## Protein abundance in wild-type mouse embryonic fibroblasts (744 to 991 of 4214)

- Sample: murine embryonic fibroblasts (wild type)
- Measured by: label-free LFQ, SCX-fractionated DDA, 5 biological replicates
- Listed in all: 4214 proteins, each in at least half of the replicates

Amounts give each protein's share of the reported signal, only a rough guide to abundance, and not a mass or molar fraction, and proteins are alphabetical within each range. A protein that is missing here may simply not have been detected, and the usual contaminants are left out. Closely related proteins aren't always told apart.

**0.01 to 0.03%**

| symbol | protein id | protein name |
| --- | --- | --- |
| Abce1 | P61222 | ATP-binding cassette sub-family E member 1 |
| Acaa2 | Q8BWT1 | 3-ketoacyl-CoA thiolase, mitochondrial |
| Acadl | P51174 | Long-chain specific acyl-CoA dehydrogenase, mitochondrial |
| Acads | Q07417 | Short-chain specific acyl-CoA dehydrogenase, mitochondrial |
| Adk | P55264 | Adenosine kinase |
| Ahsa1 | Q8BK64 | Activator of 90 kDa heat shock protein ATPase homolog 1 |
| Aimp1 | P31230 | Aminoacyl tRNA synthase complex-interacting multifunctional protein 1 |
| Aldh1l2 | Q8K009 | Mitochondrial 10-formyltetrahydrofolate dehydrogenase |
| Alyref | O08583 | THO complex subunit 4 |
| Anxa7 | Q07076 | Annexin A7 |
| Ap2a1 | P17426 | AP-2 complex subunit alpha-1 |
| Apex1 | P28352 | DNA repair nuclease/redox regulator APEX1 |
| Arl3 | Q9WUL7 | ADP-ribosylation factor-like protein 3 |
| Arpp19 | P56212 | cAMP-regulated phosphoprotein 19 |
| Asph | Q8BSY0 | Aspartyl/asparaginyl beta-hydroxylase |
| Atl3 | Q91YH5 | Atlastin-3 |
| Atp1b3 | P97370 | Sodium/potassium-transporting ATPase subunit beta-3 |
| Atp5mf | P56135 | ATP synthase F(0) complex subunit f, mitochondrial |
| Atp5pb | Q9CQQ7 | ATP synthase peripheral stalk subunit b, mitochondrial |
| Atp6v0d1 | P51863 | V-type proton ATPase subunit d 1 |
| Atp6v1g1 | Q9CR51 | V-type proton ATPase subunit G 1 |
| Atxn10 | P28658 | Ataxin-10 |
| Bgn | P28653 | Biglycan |
| Bysl | O54825 | Bystin |
| Cacybp | Q9CXW3 | Calcyclin-binding protein |
| Cast | P51125 | Calpastatin |
| Cdk1 | P11440 | Cyclin-dependent kinase 1 |
| Chac2 | Q9CQG1 | Putative glutathione-specific gamma-glutamylcyclotransferase 2 |
| Chmp4b | Q9D8B3 | Charged multivesicular body protein 4b |
| Cnpy2 | Q9QXT0 | Protein canopy homolog 2 |
| Col5a1 | O88207 | Collagen alpha-1(V) chain |
| Colgalt1 | Q8K297 | Procollagen galactosyltransferase 1 |
| Copb2 | O55029 | Coatomer subunit beta' |
| Cope | O89079 | Coatomer subunit epsilon |
| Copz1 | P61924 | Coatomer subunit zeta-1 |
| Coro1b | Q9WUM3 | Coronin-1B |
| Cpne1 | Q8C166 | Copine-1 |
| Crtap | Q9CYD3 | Cartilage-associated protein |
| Csnk2a1 | Q60737 | Casein kinase II subunit alpha |
| Ctnna2 | Q61301 | Catenin alpha-2 |
| Ctnnb1 | Q02248 | Catenin beta-1 |
| Ctsa | P16675 | Lysosomal protective protein |
| Ctsz | Q9WUU7 | Cathepsin Z |
| Cyb5a | P56395 | Cytochrome b5 |
| Dab2 | P98078 | Disabled homolog 2 |
| Dazap1 | Q9JII5 | DAZ-associated protein 1 |
| Decr1 | Q9CQ62 | 2,4-dienoyl-CoA reductase [(3E)-enoyl-CoA-producing], mitochondrial |
| Denr | Q9CQJ6 | Density-regulated protein |
| Dhx9 | O70133 | ATP-dependent RNA helicase A |
| Dlat | Q8BMF4 | Dihydrolipoyllysine-residue acetyltransferase component of pyruvate dehydrogenase complex, mitochondrial |
| Dnajb11 | Q99KV1 | DnaJ homolog subfamily B member 11 |
| Dnpep | Q9Z2W0 | Aspartyl aminopeptidase |
| Dpp3 | Q99KK7 | Dipeptidyl peptidase 3 |
| Dynll2 | Q9D0M5 | Dynein light chain 2, cytoplasmic |
| Dynlrb1 | P62627 | Dynein light chain roadblock-type 1 |
| Echs1 | Q8BH95 | Enoyl-CoA hydratase, mitochondrial |
| Eif3c | Q8R1B4 | Eukaryotic translation initiation factor 3 subunit C |
| Eif3e | P60229 | Eukaryotic translation initiation factor 3 subunit E |
| Eif3h | Q91WK2 | Eukaryotic translation initiation factor 3 subunit H |
| Eif3i | Q9QZD9 | Eukaryotic translation initiation factor 3 subunit I |
| Eif3l | Q8QZY1 | Eukaryotic translation initiation factor 3 subunit L |
| Eif4b | Q8BGD9 | Eukaryotic translation initiation factor 4B |
| Eif4ebp1 | Q60876 | Eukaryotic translation initiation factor 4E-binding protein 1 |
| Emd | O08579 | Emerin |
| Epb41l2 | O70318 | Band 4.1-like protein 2 |
| Ero1a | Q8R180 | ERO1-like protein alpha |
| Etf1 | Q8BWY3 | Eukaryotic peptide chain release factor subunit 1 |
| Ewsr1 | Q61545 | RNA-binding protein EWS |
| Exoc4 | O35382 | Exocyst complex component 4 |
| Farsb | Q9WUA2 | Phenylalanine--tRNA ligase beta subunit |
| Fkbp2 | P45878 | Peptidyl-prolyl cis-trans isomerase FKBP2 |
| Fkbp4 | P30416 | Peptidyl-prolyl cis-trans isomerase FKBP4 |
| Fkbp7 | O54998 | Peptidyl-prolyl cis-trans isomerase FKBP7 |
| Fmr1 | P35922 | Fragile X messenger ribonucleoprotein 1 |
| Fubp1 | Q91WJ8 | Far upstream element-binding protein 1 |
| G6pdx | Q00612 | Glucose-6-phosphate 1-dehydrogenase X |
| Gcc2 | Q8CHG3 | GRIP and coiled-coil domain-containing protein 2 |
| Gcn1 | E9PVA8 | Stalled ribosome sensor GCN1 |
| Glod4 | Q9CPV4 | Glyoxalase domain-containing protein 4 |
| Gmfb | Q9CQI3 | Glia maturation factor beta |
| Gmps | Q3THK7 | GMP synthase [glutamine-hydrolyzing] |
| Gnas | P63094 | Guanine nucleotide-binding protein G(s) subunit alpha isoforms short |
| Gng2 | P63213 | Guanine nucleotide-binding protein G(I)/G(S)/G(O) subunit gamma-2 |
| Got1 | P05201 | Aspartate aminotransferase, cytoplasmic |
| Gpx7 | Q99LJ6 | Glutathione peroxidase 7 |
| Grpel1 | Q99LP6 | GrpE protein homolog 1, mitochondrial |
| Gvin1 | L7N451 | GTPase, very large interferon inducible 1 |
| H1-0 | P10922 | Histone H1.0 |
| Hadh | Q61425 | Hydroxyacyl-coenzyme A dehydrogenase, mitochondrial |
| Hars1 | Q61035 | Histidine--tRNA ligase, cytoplasmic |
| Hexa | P29416 | Beta-hexosaminidase subunit alpha |
| Hexb | P20060 | Beta-hexosaminidase subunit beta |
| Hmga1 | P17095 | High mobility group protein HMG-I/HMG-Y |
| Hnrnpul1 | Q8VDM6 | Heterogeneous nuclear ribonucleoprotein U-like protein 1 |
| Hsd17b10 | O08756 | 3-hydroxyacyl-CoA dehydrogenase type-2 |
| Hsd17b4 | P51660 | Peroxisomal multifunctional enzyme type 2 |
| Hspa1b/Hspa1a | P17879 | Heat shock 70 kDa protein 1B |
| Idh3b | Q91VA7 | Isocitrate dehydrogenase |
| Ifitm3 | Q9CQW9 | Interferon-induced transmembrane protein 3 |
| Igf2bp1 | O88477 | Insulin-like growth factor 2 mRNA-binding protein 1 |
| Ilf2 | Q9CXY6 | Interleukin enhancer-binding factor 2 |
| Ilk | O55222 | Scaffold protein ILK |
| Immt | Q8CAQ8 | MICOS complex subunit Mic60 |
| Impact | O55091 | Protein IMPACT |
| Impdh2 | P24547 | Inosine-5'-monophosphate dehydrogenase 2 |
| Iqgap2 | Q3UQ44 | Ras GTPase-activating-like protein IQGAP2 |
| Jpt1 | P97825 | Jupiter microtubule associated homolog 1 |
| Khsrp | Q3U0V1 | Far upstream element-binding protein 2 |
| Kpna3 | O35344 | Importin subunit alpha-4 |
| Kpna6 | O35345 | Importin subunit alpha-7 |
| Ldhb | P16125 | L-lactate dehydrogenase B chain |
| Lims1 | A0A0R4J005 | LIM and senescent cell antigen-like-containing domain protein |
| Lmnb1 | P14733 | Lamin-B1 |
| Lonp1 | Q8CGK3 | Lon protease homolog, mitochondrial |
| Lrp1 | Q91ZX7 | Prolow-density lipoprotein receptor-related protein 1 |
| Lrpap1 | P55302 | Alpha-2-macroglobulin receptor-associated protein |
| Lrpprc | Q6PB66 | Leucine-rich PPR motif-containing protein, mitochondrial |
| Lta4h | P24527 | Leukotriene A-4 hydrolase |
| Lypla1 | P97823 | Acyl-protein thioesterase 1 |
| Map1lc3b/Map1lc3a | Q9CQV6 | Microtubule-associated protein 1 light chain 3 beta |
| Map2k1 | P31938 | Dual specificity mitogen-activated protein kinase kinase 1 |
| Mapk3 | Q63844 | Mitogen-activated protein kinase 3 |
| Mars1 | Q68FL6 | Methionine--tRNA ligase, cytoplasmic |
| Mcfd2 | Q8K5B2 | Multiple coagulation factor deficiency protein 2 homolog |
| Mecr | Q9DCS3 | Enoyl-[acyl-carrier-protein] reductase, mitochondrial |
| Mesd | Q9ERE7 | LRP chaperone MESD |
| Mrpl12 | Q9DB15 | Large ribosomal subunit protein bL12m |
| Msrb3 | Q8BU85 | Methionine-R-sulfoxide reductase B3, mitochondrial |
| Mtx2 | O88441 | Metaxin-2 |
| Mybbp1a | Q7TPV4 | Myb-binding protein 1A |
| Naa10 | Q9QY36 | N-alpha-acetyltransferase 10 |
| Naa15 | Q80UM3 | N-alpha-acetyltransferase 15, NatA auxiliary subunit |
| Ndufa8 | Q9DCJ5 | NADH dehydrogenase [ubiquinone] 1 alpha subcomplex subunit 8 |
| Ndufa9 | Q9DC69 | NADH dehydrogenase [ubiquinone] 1 alpha subcomplex subunit 9, mitochondrial |
| Ndufs4 | Q9CXZ1 | NADH dehydrogenase [ubiquinone] iron-sulfur protein 4, mitochondrial |
| Nenf | Q9CQ45 | Neudesin |
| Nes | Q6P5H2 | Nestin |
| Nexn | Q7TPW1 | Nexilin |
| Nmt1 | O70310 | Glycylpeptide N-tetradecanoyltransferase 1 |
| Nono | Q99K48 | Non-POU domain-containing octamer-binding protein |
| Nop56 | Q9D6Z1 | Nucleolar protein 56 |
| Nudc | O35685 | Nuclear migration protein nudC |
| Ogdh | Q60597 | 2-oxoglutarate dehydrogenase complex component E1 |
| Ostf1 | Q62422 | Osteoclast-stimulating factor 1 |
| Pacsin2 | Q9WVE8 | Protein kinase C and casein kinase substrate in neurons protein 2 |
| Pakap | F7AA26 | Paralemmin A kinase anchor protein |
| Pcmt1 | P23506 | Protein-L-isoaspartate(D-aspartate) O-methyltransferase |
| Pcolce | Q61398 | Procollagen C-endopeptidase enhancer 1 |
| Pdap1 | Q3UHX2 | 28 kDa heat- and acid-stable phosphoprotein |
| Pdcl3 | Q8BVF2 | Phosducin-like protein 3 |
| Pdxdc1 | Q99K01 | Pyridoxal-dependent decarboxylase domain-containing protein 1 |
| Pea15 | Q62048 | Astrocytic phosphoprotein PEA-15 |
| Pfdn1 | Q9CWM4 | Prefoldin subunit 1 |
| Pfdn6 | Q03958 | Prefoldin subunit 6 |
| Pitpnb | P53811 | Phosphatidylinositol transfer protein beta isoform |
| Pitrm1 | Q8K411 | Presequence protease, mitochondrial |
| Plod3 | Q9R0E1 | Multifunctional procollagen lysine hydroxylase and glycosyltransferase LH3 |
| Pnp | P23492 | Purine nucleoside phosphorylase |
| Por | P37040 | NADPH--cytochrome P450 reductase |
| Postn | Q62009 | Periostin |
| Ppp3ca | P63328 | Protein phosphatase 3 catalytic subunit alpha |
| Prdx3 | P20108 | Thioredoxin-dependent peroxide reductase, mitochondrial |
| Prkar1a | Q9DBC7 | cAMP-dependent protein kinase type I-alpha regulatory subunit |
| Prpf19 | Q99KP6 | Pre-mRNA-processing factor 19 |
| Psmb2 | Q9R1P3 | Proteasome subunit beta type-2 |
| Psmb3 | Q9R1P1 | Proteasome subunit beta type-3 |
| Psmb4 | P99026 | Proteasome subunit beta type-4 |
| Psmb7 | P70195 | Proteasome subunit beta type-7 |
| Psmd12 | Q9D8W5 | 26S proteasome non-ATPase regulatory subunit 12 |
| Psmd13 | Q9WVJ2 | 26S proteasome non-ATPase regulatory subunit 13 |
| Psmd14 | O35593 | 26S proteasome non-ATPase regulatory subunit 14 |
| Psmd2 | Q8VDM4 | 26S proteasome non-ATPase regulatory subunit 2 |
| Psmd3 | P14685 | 26S proteasome non-ATPase regulatory subunit 3 |
| Psmd7 | P26516 | 26S proteasome non-ATPase regulatory subunit 7 |
| Psmd8 | Q9CX56 | 26S proteasome non-ATPase regulatory subunit 8 |
| Psme1 | P97371 | Proteasome activator complex subunit 1 |
| Ptgr3 | Q8BGC4 | Prostaglandin reductase-3 |
| Pygb | Q8CI94 | Glycogen phosphorylase, brain form |
| Rab14 | Q91V41 | Ras-related protein Rab-14 |
| Rala | P63321 | Ras-related protein Ral-A |
| Rangap1 | P46061 | Ran GTPase-activating protein 1 |
| Rbm8a | Q9CWZ3 | RNA-binding protein 8A |
| Rpl22l1 | Q9D7S7 | Ribosomal protein eL22-like 1 |
| Rps29 | P62274 | Small ribosomal subunit protein uS14 |
| Rras2 | P62071 | Ras-related protein R-Ras2 |
| Rsl1d1 | Q8BVY0 | Ribosomal L1 domain-containing protein 1 |
| Ruvbl2 | Q9WTM5 | RuvB-like 2 |
| S100a13 | P97352 | Protein S100-A13 |
| Sacm1l | Q9EP69 | Phosphatidylinositol-3-phosphatase SAC1 |
| Sar1b | Q9CQC9 | Small COPII coat GTPase SAR1B |
| Sarnp | Q9D1J3 | SAP domain-containing ribonucleoprotein |
| Scarb2 | O35114 | Lysosome membrane protein 2 |
| Scp2 | P32020 | Sterol carrier protein 2 |
| Sdhb | Q9CQA3 | Succinate dehydrogenase [ubiquinone] iron-sulfur subunit, mitochondrial |
| Sec23a | Q01405 | Protein transport protein Sec23A |
| Sec23ip | Q6NZC7 | SEC23-interacting protein |
| Sec31b | Q3TZ89 | Protein transport protein Sec31B |
| Serpinb9b | Q9DAV6 | R86 |
| Sfxn3 | Q91V61 | Sideroflexin-3 |
| Sgpl1 | Q8R0X7 | Sphingosine-1-phosphate lyase 1 |
| Sgta | Q8BJU0 | Small glutamine-rich tetratricopeptide repeat-containing protein alpha |
| Sh3gl1 | Q62419 | Endophilin-A2 |
| Skp1 | Q9WTX5 | S-phase kinase-associated protein 1 |
| Snrnp70 | Q62376 | U1 small nuclear ribonucleoprotein 70 kDa |
| Snrpd1 | P62315 | Small nuclear ribonucleoprotein Sm D1 |
| Snrpd2 | P62317 | Small nuclear ribonucleoprotein Sm D2 |
| Snx1 | Q9WV80 | Sorting nexin-1 |
| Snx9 | Q91VH2 | Sorting nexin-9 |
| Sod2 | P09671 | Superoxide dismutase [Mn], mitochondrial |
| Srbd1 | Q497V5 | S1 RNA-binding domain-containing protein 1 |
| Sri | Q6P069 | Sorcin |
| Stat3 | P42227 | Signal transducer and activator of transcription 3 |
| Sucla2 | Q9Z2I9 | Succinate--CoA ligase [ADP-forming] subunit beta, mitochondrial |
| Sugt1 | Q9CX34 | Protein SGT1 homolog |
| Sumo1 | P63166 | Small ubiquitin-related modifier 1 |
| Surf4 | Q64310 | Surfeit locus protein 4 |
| Tars1 | Q9D0R2 | Threonine--tRNA ligase 1, cytoplasmic |
| Tax1bp3 | Q9DBG9 | Tax1-binding protein 3 |
| Tecr | Q9CY27 | Very-long-chain enoyl-CoA reductase |
| Tfg | Q9Z1A1 | TFG protein |
| Timm13 | P62075 | Mitochondrial import inner membrane translocase subunit Tim13 |
| Tiprl | Q8BH58 | TIP41-like protein |
| Tm9sf3 | Q9ET30 | Transmembrane 9 superfamily member 3 |
| Tmed2 | Q9R0Q3 | Transmembrane emp24 domain-containing protein 2 |
| Tmem263 | Q9DAM7 | Transmembrane protein 263 |
| Tmem43 | Q9DBS1 | Transmembrane protein 43 |
| Tmod3 | Q9JHJ0 | Tropomodulin-3 |
| Tomm40 | Q9QYA2 | Mitochondrial import receptor subunit TOM40 homolog |
| Tpd52l2 | Q8BKP1 | Tumor protein D52-like 2 |
| Tpp2 | Q64514 | Tripeptidyl-peptidase 2 |
| Twf1 | Q91YR1 | Twinfilin-1 |
| Txndc12 | Q9CQU0 | Thioredoxin domain-containing protein 12 |
| Uap1l1 | Q3TW96 | UDP-N-acetylhexosamine pyrophosphorylase-like protein 1 |
| Uba6 | Q8C7R4 | Ubiquitin-like modifier-activating enzyme 6 |
| Ube2d3/Ube2d2/Ube2d2b | P61079 | Ubiquitin-conjugating enzyme E2 D3 |
| Ube2m | P61082 | NEDD8-conjugating enzyme Ubc12 |
| Ube2v1 | Q9CZY3 | Ubiquitin-conjugating enzyme E2 variant 1 |
| Uchl1 | Q9R0P9 | Ubiquitin carboxyl-terminal hydrolase isozyme L1 |
| Uggt1 | Q6P5E4 | UDP-glucose:glycoprotein glucosyltransferase 1 |
| Uqcrc2 | Q9DB77 | Cytochrome b-c1 complex subunit 2, mitochondrial |
| Uri1 | Q3TLD5 | Unconventional prefoldin RPB5 interactor |
| Uso1 | Q9Z1Z0 | General vesicular transport factor p115 |
| Usp14 | Q9JMA1 | Ubiquitin carboxyl-terminal hydrolase 14 |
| Usp7 | Q6A4J8 | Ubiquitin carboxyl-terminal hydrolase 7 |
| Vapa | Q9WV55 | Vesicle-associated membrane protein-associated protein A |
| Vps29 | Q9QZ88 | Vacuolar protein sorting-associated protein 29 |
| Vwa5a | Q99KC8 | von Willebrand factor A domain-containing protein 5A |
| Zfhx3 | Q61329 | Zinc finger homeobox protein 3 |